**Saccharomyces cerevisiae NADPH-dependent aldose reductase GRE3 (GRE3)**

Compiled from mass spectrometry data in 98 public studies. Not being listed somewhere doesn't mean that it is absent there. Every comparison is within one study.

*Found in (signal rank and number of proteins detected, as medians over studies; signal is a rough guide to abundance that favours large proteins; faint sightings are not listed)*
meiotic cells: no. 340 of 2600 (1 study)
colonies: no. 350 of 2500 (1 study)
cultured cells: no. 440 of 2800 (91 studies, middle half 320 to 630)
yeast bread (Triticum aestivum with Saccharomyces cerevisiae): no. 770 of 1400 (1 study)

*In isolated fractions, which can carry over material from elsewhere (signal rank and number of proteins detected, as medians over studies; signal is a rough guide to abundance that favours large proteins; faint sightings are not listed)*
cultured cells, soluble fraction: no. 450 of 2700 (3 studies, 370 to 480)
cultured cells, cytosol: no. 720 of 2600 (1 study)
cultured cells, chromatin: no. 1100 of 4000 (1 study)

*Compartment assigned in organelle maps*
cytosol: yeast cells

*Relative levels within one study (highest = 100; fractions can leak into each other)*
fractions of cultured cells: whole 100, crude membranes 11, carbonate-washed membranes 3, ER membranes, Rtn1 immunoisolation 1
fractions of cultured cells: cytosol 100, 3,000 g pellet 28, 1,000 g pellet 21, 12,000 g pellet 20, down to 78,000 g pellet 1

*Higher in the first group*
wild-type Saccharomyces cerevisiae cells grown in SCD medium | tunicamycin (4 h) vs untreated | 4.8× (n=4)
wild-type Saccharomyces cerevisiae cells grown in SCD medium | rpn4 deletion vs wild type, both untreated | 1.6× (n=4)
wild-type Saccharomyces cerevisiae cells grown in SCD medium | tunicamycin (4 h) vs untreated, in rpn4 deletion cells | 2.2× (n=4)
Saccharomyces cerevisiae cultures (total lysate) | 37 °C for 30 min vs 25 °C | 3.3× (n=3)
Saccharomyces cerevisiae cultures (total lysate) | 42 °C for 30 min vs 25 °C | 3.2× (n=3)
soluble fraction of Saccharomyces cerevisiae cultures | 37 °C for 30 min vs 25 °C | 3.3× (n=6)
soluble fraction of Saccharomyces cerevisiae cultures | 42 °C for 30 min vs 25 °C | 2.1× (n=6); this study has 4 more such comparisons
Saccharomyces cerevisiae cells in culture, treated with bortezomib | heat stress 37 °C for 30 min vs 25 °C, both with bortezomib | 3.7× (n=3)
Saccharomyces cerevisiae cells in culture, treated with bortezomib | heat stress 42 °C for 30 min vs 25 °C, both with bortezomib | 2.3× (n=3)
Saccharomyces cerevisiae cells | 42 °C for 60 min vs 25 °C, wild type | 4× (n=3)
Saccharomyces cerevisiae cells | 37 °C for 60 min vs 25 °C, wild type | 5.3× (n=2)
Saccharomyces cerevisiae cells | 42 °C for 60 min vs 25 °C, Hsf1-depleted Msn2/4-deleted cells | 5.3× (n=3)
Saccharomyces cerevisiae cells | 37 °C for 60 min vs 25 °C, Hsf1-depleted Msn2/4-deleted cells | 1.7× (n=3)
Saccharomyces cerevisiae anchor-away strain cells | 42 °C for 30 min vs 25 °C, control strain | 8.2× (n=3)
Saccharomyces cerevisiae BY4741 cells grown in YPD | 41°C for 4 h vs 25°C, in wild-type | 3.8× (n=3)
formaldehyde cross-linked total lysate (low-speed clarified) of Saccharomyces cerevisiae cells expressing Myc-tagged Tpk3 | heat stress (39 C) vs unstressed | 4.3× (n=3)
high-speed sedimentation fractions of cross-linked lysate of Saccharomyces cerevisiae cells expressing Myc-tagged Tpk3 | heat stress (39 C) vs unstressed, supernatant fraction | 4× (n=3)
Saccharomyces cerevisiae BY4741 cells | 2 h glycerol at 37°C vs glucose, wild type | 1.8× (n=4)
whole-cell homogenate of Saccharomyces cerevisiae (strain SSY122) cells grown in SCD medium | 8 mM DTT (2 h) vs untreated | 2.6× (n=3)
whole-cell homogenate of Saccharomyces cerevisiae (strain SSY122) cells grown in SCD medium | 2 ug/ml tunicamycin (3 h) vs untreated | 3.2× (n=3)
Saccharomyces cerevisiae cells | ethanol vs glucose as carbon source, wild type | 2.2× (n=4)
haploid Saccharomyces cerevisiae cells grown in SCD medium | prior heat shock vs no heat shock, 1 h glucose starvation | 3.8× (n=4)
haploid Saccharomyces cerevisiae cells grown in SCD medium | prior heat shock vs no heat shock, 20 h glucose starvation | 3.5× (n=4)
haploid Saccharomyces cerevisiae cells grown in SCD medium | prior heat shock vs no heat shock, 1 h glucose starvation with antimycin A | 4.1× (n=4)
haploid Saccharomyces cerevisiae cells grown in SCD medium | prior heat shock vs no heat shock, 20 h glucose starvation with antimycin A | 3.9× (n=4)
mitochondria isolated from Saccharomyces cerevisiae YPH499 cells | 37 °C vs 23 °C in wild type | 2.7× (n=4)

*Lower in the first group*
Saccharomyces cerevisiae P1 strain colonies grown 4 days on GMA medium | whi2 deletion vs wild type | 1.6× (n=3)
Saccharomyces cerevisiae P1 strain colonies grown 4 days on GMA medium | psr1 psr2 double deletion vs wild type | 1.9× (n=3)
Saccharomyces cerevisiae cells | Hsf1 depletion with Msn2/Msn4 deletion vs wild type, at 37 °C for 60 min | 2× (n=3)
Saccharomyces cerevisiae cells | Hsf1 depletion with Msn2/Msn4 deletion vs wild type, at 42 °C for 60 min | 4.7× (n=3)
Saccharomyces cerevisiae anchor-away strain cells | Hsf1 depletion with Msn2/Msn4 deletion vs control strain, at 37 °C for 30 min | 5× (n=3)
Saccharomyces cerevisiae anchor-away strain cells | Hsf1 depletion with Msn2/Msn4 deletion vs control strain, at 42 °C for 30 min | 8.1× (n=3)
sucrose gradient fractions of formaldehyde-crosslinked cytoplasmic extracts from Saccharomyces cerevisiae BY4741 cells | 0.45 mM H2O2 (15 min) vs untreated, monosome fraction | 2.4× (n=4)
sucrose gradient fractions of formaldehyde-crosslinked cytoplasmic extracts from Saccharomyces cerevisiae BY4741 cells | 10 mM 3-AT (15 min) vs untreated, monosome fraction | 1.8× (n=4)
Saccharomyces cerevisiae cells | 2 h recovery vs YPE growth, wild type | 1.7× (n=3)
whole cells of Saccharomyces cerevisiae strain BY4741 | oleate vs glucose as carbon source | 2× (n=4)
mitochondria isolated from Saccharomyces cerevisiae YPH499 cells | Sam37 S194E,S199E,T201E phosphomimetic mutant vs wild type, both at 37 °C | 1.6× (n=4)

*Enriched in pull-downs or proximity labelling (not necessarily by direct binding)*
anti-HA pull-downs from Saccharomyces cerevisiae cell lysates | HA-PUB1 mutant N pull-down vs background control pull-down | quantified only in PUB1 mutant N (n=5)

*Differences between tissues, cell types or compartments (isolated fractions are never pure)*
Saccharomyces cerevisiae cells expressing Elo3 bait grown in SCD complete medium | Elo3-isolated ER membranes vs whole cell lysate | 6.8× lower (n=3)
Saccharomyces cerevisiae cells expressing Rtn1 bait grown in SCD complete medium | Rtn1-isolated ER membranes vs whole cell lysate | 7.5× lower (n=3)